**Proteome of an artificial four-member bovine rumen bacterial consortium grown on fructose (rows 1–176 of 3174)**

This community combines four rumen-derived anaerobes: Butyrivibrio fibrisolvens, Anaerobutyricum hallii, Megasphaera elsdenii and Xylanibacter ruminicola (formerly Prevotella ruminicola). The study distinguishes this artificial consortium from the same four members grown together in one culture. Cells were in YCFA medium with fructose as the added carbon source, and proteins from all members were measured together in the cell pellet.

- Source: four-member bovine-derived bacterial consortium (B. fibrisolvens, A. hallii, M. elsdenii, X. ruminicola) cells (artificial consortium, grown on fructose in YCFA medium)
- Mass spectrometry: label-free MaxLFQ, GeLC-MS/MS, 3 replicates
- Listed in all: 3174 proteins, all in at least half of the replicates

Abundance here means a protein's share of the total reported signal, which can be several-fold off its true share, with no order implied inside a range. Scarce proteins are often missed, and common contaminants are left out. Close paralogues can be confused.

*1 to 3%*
{"gene_or_accession": "AVO74657.1", "description": "acetyl-CoA C-acetyltransferase", "organism": "Megasphaera elsdenii"}
{"gene_or_accession": "AVO74968.1", "description": "acyl-CoA dehydrogenase, short-chain specific", "organism": "Megasphaera elsdenii"}
{"gene_or_accession": "AVO75011.1", "description": "outer membrane insertion signal", "organism": "Megasphaera elsdenii"}
{"gene_or_accession": "SHH02081.1", "description": "NifU homolog involved in Fe-S cluster formation", "organism": "Butyrivibrio fibrisolvens"}
{"gene_or_accession": "SHH69157.1", "description": "putative multiple sugar transport system substrate-binding protein", "organism": "Butyrivibrio fibrisolvens"}
{"gene_or_accession": "SHI26979.1", "description": "elongation factor Tu", "organism": "Butyrivibrio fibrisolvens"}
{"gene_or_accession": "SHI29118.1", "description": "multiple sugar transport system ATP-binding protein", "organism": "Butyrivibrio fibrisolvens"}
{"gene_or_accession": "SHI34919.1", "description": "phosphoenolpyruvate carboxykinase (ATP)", "organism": "Butyrivibrio fibrisolvens"}
{"gene_or_accession": "SHI72300.1", "description": "electron transfer flavoprotein beta subunit", "organism": "Butyrivibrio fibrisolvens"}
{"gene_or_accession": "SHI83999.1", "description": "glyceraldehyde 3-phosphate dehydrogenase", "organism": "Butyrivibrio fibrisolvens"}

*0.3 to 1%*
{"gene_or_accession": "AVO73523.1", "description": "crotonase", "matched_species": "Megasphaera elsdenii"}
{"gene_or_accession": "AVO73524.1", "description": "3-hydroxybutyryl-CoA dehydrogenase", "matched_species": "Megasphaera elsdenii"}
{"gene_or_accession": "AVO73558.1", "description": "PLP-dependent aminotransferase family protein", "matched_species": "Megasphaera elsdenii"}
{"gene_or_accession": "AVO73689.1", "description": "chaperonin GroEL", "matched_species": "Megasphaera elsdenii"}
{"gene_or_accession": "AVO73690.1", "description": "co-chaperone GroES", "matched_species": "Megasphaera elsdenii"}
{"gene_or_accession": "AVO73736.1", "description": "LL-diaminopimelate aminotransferase", "matched_species": "Megasphaera elsdenii"}
{"gene_or_accession": "AVO74033.1", "description": "regulator", "matched_species": "Megasphaera elsdenii"}
{"gene_or_accession": "AVO74046.1", "description": "GGGtGRT protein", "matched_species": "Megasphaera elsdenii"}
{"gene_or_accession": "AVO74074.1", "description": "50S ribosomal protein L7/L12", "matched_species": "Megasphaera elsdenii"}
{"gene_or_accession": "AVO74075.1", "description": "50S ribosomal protein L10", "matched_species": "Megasphaera elsdenii"}
{"gene_or_accession": "AVO74180.1", "description": "HPr family phosphocarrier protein", "matched_species": "Megasphaera elsdenii"}
{"gene_or_accession": "AVO74243.1", "description": "dinitrogenase iron-molybdenum cofactor biosynthesis protein", "matched_species": "Megasphaera elsdenii"}
{"gene_or_accession": "AVO74244.1", "description": "glutaredoxin", "matched_species": "Megasphaera elsdenii"}
{"gene_or_accession": "AVO74418.1", "description": "elongation factor Tu", "matched_species": "Megasphaera elsdenii"}
{"gene_or_accession": "AVO74511.1", "description": "phosphoglycerate kinase", "matched_species": "Megasphaera elsdenii"}
{"gene_or_accession": "AVO74512.1", "description": "triose-phosphate isomerase", "matched_species": "Megasphaera elsdenii"}
{"gene_or_accession": "AVO74635.1", "description": "elongation factor P", "matched_species": "Megasphaera elsdenii"}
{"gene_or_accession": "AVO74656.1", "description": "acetyl-CoA C-acetyltransferase", "matched_species": "Megasphaera elsdenii"}
{"gene_or_accession": "AVO75285.1", "description": "ribosome recycling factor", "matched_species": "Megasphaera elsdenii"}
{"gene_or_accession": "AVO75295.1", "description": "HU family DNA-binding protein", "matched_species": "Megasphaera elsdenii"}
{"gene_or_accession": "etfB", "description": "Electron transfer flavoprotein subunit beta", "matched_species": "Megasphaera elsdenii"}
{"gene_or_accession": "SHH02046.1", "description": "GGGtGRT protein", "matched_species": "Butyrivibrio fibrisolvens"}
{"gene_or_accession": "SHH53499.1", "description": "glutamate dehydrogenase (NADP+)", "matched_species": "Butyrivibrio fibrisolvens"}
{"gene_or_accession": "SHH83935.1", "description": "pyruvate phosphate dikinase", "matched_species": "Butyrivibrio fibrisolvens"}
{"gene_or_accession": "SHI02920.1", "description": "superoxide reductase", "matched_species": "Butyrivibrio fibrisolvens"}
{"gene_or_accession": "SHI15246.1", "description": "elongation factor Ts", "matched_species": "Butyrivibrio fibrisolvens"}
{"gene_or_accession": "SHI15256.1", "description": "small subunit ribosomal protein S2", "matched_species": "Butyrivibrio fibrisolvens"}
{"gene_or_accession": "SHI15944.1", "description": "chaperonin GroEL", "matched_species": "Butyrivibrio fibrisolvens"}
{"gene_or_accession": "SHI26151.1", "description": "fructose-bisphosphate aldolase, class II", "matched_species": "Butyrivibrio fibrisolvens"}
{"gene_or_accession": "SHI26939.1", "description": "large subunit ribosomal protein L10", "matched_species": "Butyrivibrio fibrisolvens"}
{"gene_or_accession": "SHI26946.1", "description": "large subunit ribosomal protein L7/L12", "matched_species": "Butyrivibrio fibrisolvens"}
{"gene_or_accession": "SHI27053.1", "description": "large subunit ribosomal protein L14", "matched_species": "Butyrivibrio fibrisolvens"}
{"gene_or_accession": "SHI27063.1", "description": "large subunit ribosomal protein L5", "matched_species": "Butyrivibrio fibrisolvens"}
{"gene_or_accession": "SHI27072.1", "description": "small subunit ribosomal protein S8", "matched_species": "Butyrivibrio fibrisolvens"}
{"gene_or_accession": "SHI27155.1", "description": "DNA-directed RNA polymerase subunit alpha", "matched_species": "Butyrivibrio fibrisolvens"}
{"gene_or_accession": "SHI28581.1", "description": "formate C-acetyltransferase", "matched_species": "Butyrivibrio fibrisolvens"}
{"gene_or_accession": "SHI29611.1", "description": "fructose-bisphosphate aldolase, class II", "matched_species": "Butyrivibrio fibrisolvens"}
{"gene_or_accession": "SHI46994.1", "description": "arabinogalactan oligomer / maltooligosaccharide transport system substrate-binding protein", "matched_species": "Butyrivibrio fibrisolvens"}
{"gene_or_accession": "SHI53861.1", "description": "UDP-glucose 4-epimerase", "matched_species": "Butyrivibrio fibrisolvens"}
{"gene_or_accession": "SHI72257.1", "description": "electron transfer flavoprotein alpha subunit", "matched_species": "Butyrivibrio fibrisolvens"}
{"gene_or_accession": "SHI72338.1", "description": "butyryl-CoA dehydrogenase", "matched_species": "Butyrivibrio fibrisolvens"}
{"gene_or_accession": "SHI72378.1", "description": "3-hydroxybutyryl-CoA dehydrogenase", "matched_species": "Butyrivibrio fibrisolvens"}
{"gene_or_accession": "SHI72426.1", "description": "enoyl-CoA hydratase", "matched_species": "Butyrivibrio fibrisolvens"}
{"gene_or_accession": "SHI72467.1", "description": "acetyl-CoA C-acetyltransferase", "matched_species": "Butyrivibrio fibrisolvens"}
{"gene_or_accession": "SHI84055.1", "description": "phosphoglycerate kinase", "matched_species": "Butyrivibrio fibrisolvens"}
{"gene_or_accession": "SHI84107.1", "description": "triosephosphate isomerase", "matched_species": "Butyrivibrio fibrisolvens"}
{"gene_or_accession": "SHI84552.1", "description": "small subunit ribosomal protein S1", "matched_species": "Butyrivibrio fibrisolvens"}
{"gene_or_accession": "SHI98348.1", "description": "ATP-dependent Clp protease, protease subunit", "matched_species": "Butyrivibrio fibrisolvens"}
{"gene_or_accession": "WP_013063031.1", "description": "elongation factor Tu", "matched_species": ""}
{"gene_or_accession": "WP_013063865.1", "description": "type I glyceraldehyde-3-phosphate dehydrogenase", "matched_species": ""}
{"gene_or_accession": "WP_014016799.1", "description": "class II fructose-1,6-bisphosphate aldolase", "matched_species": ""}

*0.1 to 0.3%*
{"gene_or_accession": "AVO73494.1", "description": "50S ribosomal protein L21", "organism": "Megasphaera elsdenii"}
{"gene_or_accession": "AVO73519.1", "description": "molecular chaperone DnaK", "organism": "Megasphaera elsdenii"}
{"gene_or_accession": "AVO73520.1", "description": "nucleotide exchange factor GrpE", "organism": "Megasphaera elsdenii"}
{"gene_or_accession": "AVO73554.1", "description": "cold shock domain-containing protein", "organism": "Megasphaera elsdenii"}
{"gene_or_accession": "AVO73685.1", "description": "RidA family protein", "organism": "Megasphaera elsdenii"}
{"gene_or_accession": "AVO73761.1", "description": "beta-ketoacyl-[acyl-carrier-protein] synthase II", "organism": "Megasphaera elsdenii"}
{"gene_or_accession": "AVO73804.1", "description": "hypothetical protein C6362_01915", "organism": "Megasphaera elsdenii"}
{"gene_or_accession": "AVO73819.1", "description": "BREX-3 system P-loop-containing protein BrxF", "organism": "Megasphaera elsdenii"}
{"gene_or_accession": "AVO73850.1", "description": "universal stress protein", "organism": "Megasphaera elsdenii"}
{"gene_or_accession": "AVO73923.1", "description": "rubrerythrin family protein", "organism": "Megasphaera elsdenii"}
{"gene_or_accession": "AVO73960.1", "description": "shikimate dehydrogenase", "organism": "Megasphaera elsdenii"}
{"gene_or_accession": "AVO74018.1", "description": "4-hydroxybutyryl-CoA dehydratase", "organism": "Megasphaera elsdenii"}
{"gene_or_accession": "AVO74036.1", "description": "ATP-binding protein", "organism": "Megasphaera elsdenii"}
{"gene_or_accession": "AVO74049.1", "description": "hypothetical protein C6362_03290", "organism": "Megasphaera elsdenii"}
{"gene_or_accession": "AVO74054.1", "description": "HAD family phosphatase", "organism": "Megasphaera elsdenii"}
{"gene_or_accession": "AVO74076.1", "description": "50S ribosomal protein L1", "organism": "Megasphaera elsdenii"}
{"gene_or_accession": "AVO74077.1", "description": "50S ribosomal protein L11", "organism": "Megasphaera elsdenii"}
{"gene_or_accession": "AVO74125.1", "description": "desulfoferrodoxin", "organism": "Megasphaera elsdenii"}
{"gene_or_accession": "AVO74130.1", "description": "cobalt chelatase", "organism": "Megasphaera elsdenii"}
{"gene_or_accession": "AVO74144.1", "description": "flagellar motor protein MotB", "organism": "Megasphaera elsdenii"}
{"gene_or_accession": "AVO74197.1", "description": "hypothetical protein C6362_04165", "organism": "Megasphaera elsdenii"}
{"gene_or_accession": "AVO74300.1", "description": "lactate utilization protein C", "organism": "Megasphaera elsdenii"}
{"gene_or_accession": "AVO74305.1", "description": "FAD-dependent oxidoreductase", "organism": "Megasphaera elsdenii"}
{"gene_or_accession": "AVO74408.1", "description": "NADP-specific glutamate dehydrogenase", "organism": "Megasphaera elsdenii"}
{"gene_or_accession": "AVO74417.1", "description": "elongation factor G", "organism": "Megasphaera elsdenii"}
{"gene_or_accession": "AVO74432.1", "description": "50S ribosomal protein L14", "organism": "Megasphaera elsdenii"}
{"gene_or_accession": "AVO74434.1", "description": "50S ribosomal protein L5", "organism": "Megasphaera elsdenii"}
{"gene_or_accession": "AVO74436.1", "description": "30S ribosomal protein S8", "organism": "Megasphaera elsdenii"}
{"gene_or_accession": "AVO74439.1", "description": "30S ribosomal protein S5", "organism": "Megasphaera elsdenii"}
{"gene_or_accession": "AVO74443.1", "description": "adenylate kinase", "organism": "Megasphaera elsdenii"}
{"gene_or_accession": "AVO74508.1", "description": "type I glyceraldehyde-3-phosphate dehydrogenase", "organism": "Megasphaera elsdenii"}
{"gene_or_accession": "AVO74537.1", "description": "dihydroxyacetone kinase subunit DhaK", "organism": "Megasphaera elsdenii"}
{"gene_or_accession": "AVO74582.1", "description": "bifunctional 4-hydroxy-3-methylbut-2-enyl diphosphate reductase/30S ribosomal protein S1", "organism": "Megasphaera elsdenii"}
{"gene_or_accession": "AVO74754.1", "description": "thioesterase", "organism": "Megasphaera elsdenii"}
{"gene_or_accession": "AVO74836.1", "description": "S-layer homology domain-containing protein", "organism": "Megasphaera elsdenii"}
{"gene_or_accession": "AVO74962.1", "description": "SufS family cysteine desulfurase", "organism": "Megasphaera elsdenii"}
{"gene_or_accession": "AVO74970.1", "description": "electron transfer flavoprotein subunit alpha/FixB family protein", "organism": "Megasphaera elsdenii"}
{"gene_or_accession": "AVO75013.1", "description": "ribosome-associated translation inhibitor RaiA", "organism": "Megasphaera elsdenii"}
{"gene_or_accession": "AVO75044.1", "description": "acetate kinase", "organism": "Megasphaera elsdenii"}
{"gene_or_accession": "AVO75227.1", "description": "flavodoxin family protein", "organism": "Megasphaera elsdenii"}
{"gene_or_accession": "AVO75468.1", "description": "DUF541 domain-containing protein", "organism": "Megasphaera elsdenii"}
{"gene_or_accession": "AVO75469.1", "description": "phosphoribosylaminoimidazolesuccinocarboxamide synthase", "organism": "Megasphaera elsdenii"}
{"gene_or_accession": "CS5B02G393900.1", "description": "", "organism": ""}
{"gene_or_accession": "SHH12083.1", "description": "Leucyl aminopeptidase (aminopeptidase T)", "organism": "Butyrivibrio fibrisolvens"}
{"gene_or_accession": "SHH12853.1", "description": "oligopeptide transport system substrate-binding protein", "organism": "Butyrivibrio fibrisolvens"}
{"gene_or_accession": "SHH40870.1", "description": "recombination protein RecA", "organism": "Butyrivibrio fibrisolvens"}
{"gene_or_accession": "SHH53624.1", "description": "elongation factor P", "organism": "Butyrivibrio fibrisolvens"}
{"gene_or_accession": "SHH70392.1", "description": "transketolase", "organism": "Butyrivibrio fibrisolvens"}
{"gene_or_accession": "SHH70425.1", "description": "transketolase", "organism": "Butyrivibrio fibrisolvens"}
{"gene_or_accession": "SHH85517.1", "description": "4-methyl-5(b-hydroxyethyl)-thiazole monophosphate biosynthesis", "organism": "Butyrivibrio fibrisolvens"}
{"gene_or_accession": "SHH89305.1", "description": "putative multiple sugar transport system substrate-binding protein", "organism": "Butyrivibrio fibrisolvens"}
{"gene_or_accession": "SHH89614.1", "description": "glucose-6-phosphate isomerase", "organism": "Butyrivibrio fibrisolvens"}
{"gene_or_accession": "SHH94531.1", "description": "glycerate dehydrogenase", "organism": "Butyrivibrio fibrisolvens"}
{"gene_or_accession": "SHH94887.1", "description": "hypothetical protein SAMN02745229_01294", "organism": "Butyrivibrio fibrisolvens"}
{"gene_or_accession": "SHI04622.1", "description": "pyruvate-ferredoxin/flavodoxin oxidoreductase", "organism": "Butyrivibrio fibrisolvens"}
{"gene_or_accession": "SHI05024.1", "description": "single-strand DNA-binding protein", "organism": "Butyrivibrio fibrisolvens"}
{"gene_or_accession": "SHI05043.1", "description": "small subunit ribosomal protein S6", "organism": "Butyrivibrio fibrisolvens"}
{"gene_or_accession": "SHI17667.1", "description": "raffinose/stachyose/melibiose transport system substrate-binding protein", "organism": "Butyrivibrio fibrisolvens"}
{"gene_or_accession": "SHI18757.1", "description": "Rubrerythrin", "organism": "Butyrivibrio fibrisolvens"}
{"gene_or_accession": "SHI20779.1", "description": "molecular chaperone DnaK", "organism": "Butyrivibrio fibrisolvens"}
{"gene_or_accession": "SHI23304.1", "description": "large subunit ribosomal protein L21", "organism": "Butyrivibrio fibrisolvens"}
{"gene_or_accession": "SHI24023.1", "description": "oxaloacetate decarboxylase, alpha subunit", "organism": "Butyrivibrio fibrisolvens"}
{"gene_or_accession": "SHI24041.1", "description": "Biotin-requiring enzyme", "organism": "Butyrivibrio fibrisolvens"}
{"gene_or_accession": "SHI24056.1", "description": "Acetyl-CoA carboxylase, carboxyltransferase component", "organism": "Butyrivibrio fibrisolvens"}
{"gene_or_accession": "SHI24395.1", "description": "elongation factor G", "organism": "Butyrivibrio fibrisolvens"}
{"gene_or_accession": "SHI26862.1", "description": "phosphate butyryltransferase", "organism": "Butyrivibrio fibrisolvens"}
{"gene_or_accession": "SHI26869.1", "description": "butyrate kinase", "organism": "Butyrivibrio fibrisolvens"}
{"gene_or_accession": "SHI26927.1", "description": "large subunit ribosomal protein L1", "organism": "Butyrivibrio fibrisolvens"}
{"gene_or_accession": "SHI26974.1", "description": "elongation factor G", "organism": "Butyrivibrio fibrisolvens"}
{"gene_or_accession": "SHI27005.1", "description": "large subunit ribosomal protein L4", "organism": "Butyrivibrio fibrisolvens"}
{"gene_or_accession": "SHI27010.1", "description": "large subunit ribosomal protein L23", "organism": "Butyrivibrio fibrisolvens"}
{"gene_or_accession": "SHI27032.1", "description": "small subunit ribosomal protein S3", "organism": "Butyrivibrio fibrisolvens"}
{"gene_or_accession": "SHI27080.1", "description": "large subunit ribosomal protein L6", "organism": "Butyrivibrio fibrisolvens"}
{"gene_or_accession": "SHI27087.1", "description": "large subunit ribosomal protein L18", "organism": "Butyrivibrio fibrisolvens"}
{"gene_or_accession": "SHI27093.1", "description": "small subunit ribosomal protein S5", "organism": "Butyrivibrio fibrisolvens"}
{"gene_or_accession": "SHI27149.1", "description": "small subunit ribosomal protein S4", "organism": "Butyrivibrio fibrisolvens"}
{"gene_or_accession": "SHI28351.1", "description": "dTDP-glucose 4,6-dehydratase", "organism": "Butyrivibrio fibrisolvens"}
{"gene_or_accession": "SHI28609.1", "description": "protein of unknown function", "organism": "Butyrivibrio fibrisolvens"}
{"gene_or_accession": "SHI29268.1", "description": "Uncharacterized conserved protein YaaN involved in tellurite resistance", "organism": "Butyrivibrio fibrisolvens"}
{"gene_or_accession": "SHI36298.1", "description": "6-phosphofructokinase", "organism": "Butyrivibrio fibrisolvens"}
{"gene_or_accession": "SHI40397.1", "description": "cold shock protein (beta-ribbon, CspA family)", "organism": "Butyrivibrio fibrisolvens"}
{"gene_or_accession": "SHI46531.1", "description": "phosphoribosylformylglycinamidine cyclo-ligase", "organism": "Butyrivibrio fibrisolvens"}
{"gene_or_accession": "SHI49258.1", "description": "3-oxoacyl-[acyl-carrier-protein] synthase II", "organism": "Butyrivibrio fibrisolvens"}
{"gene_or_accession": "SHI49353.1", "description": "[acyl-carrier-protein] S-malonyltransferase", "organism": "Butyrivibrio fibrisolvens"}
{"gene_or_accession": "SHI53514.1", "description": "F-type H+-transporting ATPase subunit alpha", "organism": "Butyrivibrio fibrisolvens"}
{"gene_or_accession": "SHI53714.1", "description": "L-fucose isomerase", "organism": "Butyrivibrio fibrisolvens"}
{"gene_or_accession": "SHI55703.1", "description": "replication restart DNA helicase PriA", "organism": "Butyrivibrio fibrisolvens"}
{"gene_or_accession": "SHI58236.1", "description": "Polymer-forming protein", "organism": "Butyrivibrio fibrisolvens"}
{"gene_or_accession": "SHI58327.1", "description": "ribosome recycling factor", "organism": "Butyrivibrio fibrisolvens"}
{"gene_or_accession": "SHI70121.1", "description": "hypothetical protein SAMN02745229_03482", "organism": "Butyrivibrio fibrisolvens"}
{"gene_or_accession": "SHI72508.1", "description": "putative sigma-54 modulation protein", "organism": "Butyrivibrio fibrisolvens"}
{"gene_or_accession": "SHI85291.1", "description": "deoxyribose-phosphate aldolase", "organism": "Butyrivibrio fibrisolvens"}
{"gene_or_accession": "SHI86308.1", "description": "putative endopeptidase", "organism": "Butyrivibrio fibrisolvens"}
{"gene_or_accession": "SHI93832.1", "description": "hypothetical protein SAMN02745229_03866", "organism": "Butyrivibrio fibrisolvens"}
{"gene_or_accession": "SHI98393.1", "description": "trigger factor", "organism": "Butyrivibrio fibrisolvens"}
{"gene_or_accession": "WP_013063070.1", "description": "hypothetical protein", "organism": ""}
{"gene_or_accession": "WP_013063286.1", "description": "50S ribosomal protein L7/L12", "organism": ""}
{"gene_or_accession": "WP_013063408.1", "description": "lipoprotein", "organism": "Prevotella ruminicola"}
{"gene_or_accession": "WP_013063631.1", "description": "30S ribosomal protein S1", "organism": ""}
{"gene_or_accession": "WP_013063842.1", "description": "response regulator transcription factor", "organism": ""}
{"gene_or_accession": "WP_013064050.1", "description": "HU family DNA-binding protein", "organism": ""}
{"gene_or_accession": "WP_013064390.1", "description": "hypothetical protein", "organism": "Prevotella ruminicola"}
{"gene_or_accession": "WP_013064482.1", "description": "elongation factor Ts", "organism": ""}
{"gene_or_accession": "WP_013064757.1", "description": "3-phosphoserine/phosphohydroxythreonine transaminase", "organism": ""}
{"gene_or_accession": "WP_013065033.1", "description": "galactose mutarotase", "organism": ""}
{"gene_or_accession": "WP_013065104.1", "description": "class II fructose-1,6-bisphosphate aldolase", "organism": "Prevotella ruminicola"}
{"gene_or_accession": "WP_013065231.1", "description": "phosphoenolpyruvate carboxykinase (ATP)", "organism": ""}
{"gene_or_accession": "WP_013065322.1", "description": "nitrogen-fixing protein NifU", "organism": ""}
{"gene_or_accession": "WP_013065388.1", "description": "redoxin domain-containing protein", "organism": "Prevotella ruminicola"}
{"gene_or_accession": "WP_013065496.1", "description": "triose-phosphate isomerase", "organism": ""}
{"gene_or_accession": "WP_013065663.1", "description": "superoxide dismutase", "organism": "Prevotella ruminicola"}
{"gene_or_accession": "WP_014015309.1", "description": "acetyl-CoA hydrolase/transferase family protein", "organism": "Megasphaera elsdenii"}
{"gene_or_accession": "WP_028907532.1", "description": "hypothetical protein", "organism": ""}

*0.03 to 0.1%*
{"id": "SHI17688.1", "name": "alpha-galactosidase"}
{"id": "SHI53613.1", "name": "F-type H+-transporting ATPase subunit beta"}

Glycolytic enzymes (glyceraldehyde-3-phosphate dehydrogenase, phosphoglycerate kinase, triosephosphate isomerase, aldolase) sit near the top with translation factors and chaperonins. So do the butyrate-forming enzymes of B. fibrisolvens and M. elsdenii: acetyl-CoA acetyltransferase, 3-hydroxybutyryl-CoA dehydrogenase, crotonase, butyryl-CoA dehydrogenase and electron transfer flavoproteins. Because several species are mixed, each protein's rank reflects both its level in its own cell and how much of that species is present.